Q8C708 (Transmembrane protein C16orf54 homolog), Mus musculus

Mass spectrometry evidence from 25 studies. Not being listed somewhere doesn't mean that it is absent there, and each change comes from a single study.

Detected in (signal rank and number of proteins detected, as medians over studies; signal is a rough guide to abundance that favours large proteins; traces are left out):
* mast cells; rank 1500 of 6600 (1 study)
* peritoneal macrophages; rank 1900 of 6800 (1 study)
* thymus; rank 2500 of 3500 (1 study)
* T-cell blasts; rank 2800 of 4100 (1 study)
* CD4+ T cells; rank 4000 of 7400 (3 studies, 3600 to 4800)
* cytotoxic T cells; rank 4200 of 6600 (1 study)
* pelvis; rank 4000 of 6100 (1 study)
* femur; rank 4100 of 6200 (1 study)
* bone marrow-derived macrophages; rank 4600 of 7100 (2 studies, 4000 to 5100)
* IMG microglial cells; rank 5000 of 8100 (1 study)
* CD8 T cells; rank 4600 of 6900 (3 studies, 4400 to 4900)
* spleen; rank 5800 of 8500 (2 studies, 5700 to 5800)

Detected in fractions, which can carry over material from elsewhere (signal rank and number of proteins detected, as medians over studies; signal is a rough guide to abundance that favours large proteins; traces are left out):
* cytotoxic T cells, extracellular vesicles; rank 120 of 1500 (1 study)
* T-cell blasts, T-cell immunological synaptosomes; rank 430 of 3300 (1 study)
* T-cell blasts, exosomes; rank 490 of 3100 (1 study)

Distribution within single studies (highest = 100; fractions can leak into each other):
* fractions of 4T1 cells: small extracellular vesicles 100, motile vesicles 12, blebbisomes 6, large extracellular vesicles 5, down to 2800 g pellet 2

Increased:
* splenic CD23+ B cells from mice, purified and stimulated in vitro | TLR9 ligand added vs none, in wild-type B cells stimulated with anti-IgM and anti-CD40 | 1.8-fold (n=4)
* splenic CD23+ B cells from mice, purified and stimulated in vitro | TLR9 ligand added vs none, in Rock1 knockout B cells stimulated with anti-IgM and anti-CD40 | 1.9-fold (n=4)
* decellularized extracellular matrix of colon from mice | DSS colitis day 10 vs healthy | 2.8-fold (n=5)
* neutrophils differentiated from mouse Hoxb8 cells for 4 days vs mouse Hoxb8 cell-derived progenitors, before differentiation | day 4 neutrophils vs day 0 progenitors, control cells | 2-fold (n=3)
* cultured primary mouse mast cells | IL-4 vs untreated | 1.8-fold (n=4)
* cultured primary mouse mast cells | IgE and IL-4 vs untreated | 2.1-fold (n=4)
* cultured primary mouse mast cells | IL-4 and IL-33 vs untreated | 2.1-fold (n=4)
* cultured primary mouse mast cells | IgE, IL-4 and IL-33 vs untreated | 1.6-fold (n=4)

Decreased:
* B cells purified from lymph nodes of adult C57BL/6 mice | anti-CD40 + IL-4 (40 h) vs naive | 1.8-fold (n=3)
* B cells purified from lymph nodes of adult C57BL/6 mice | anti-IgM + anti-CD40 (40 h) vs naive | quantified only in naive (n=3)
* B cells purified from lymph nodes of adult C57BL/6 mice | anti-IgM + anti-CD40 + IL-4 (40 h) vs naive | 3-fold (n=3)
* B cells purified from lymph nodes of adult C57BL/6 mice | anti-IgM + IL-4 (40 h) vs naive | 2.4-fold (n=3)
* CD8+ T cells from wild-type mice | CD3/CD28 stimulation for 48 h vs not stimulated, Foxk1 knockout | 2.2-fold (n=4)
* subcutaneous white adipose tissue of male C57BL/6J mice | cold (5 °C) vs thermoneutral (30 °C), 3 weeks | quantified only in sWAT thermoneutral (n=5)

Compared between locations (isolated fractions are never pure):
* extracellular vesicles from mouse 4T1 breast cancer cells | MoVes vs small EVs | 6.8-fold lower (n=3)
* Mus musculus T-cell blasts | TIS vs parental cell lysate | 83-fold higher (n=3)
* Mus musculus T-cell blasts | exosomes vs parental cell lysate | 80-fold higher (n=3)
* Mus musculus T-cell blasts | TIS vs parental cell lysate | 19-fold higher (n=3)
* Mus musculus T-cell blasts | exosomes vs parental cell lysate | 45-fold higher (n=3)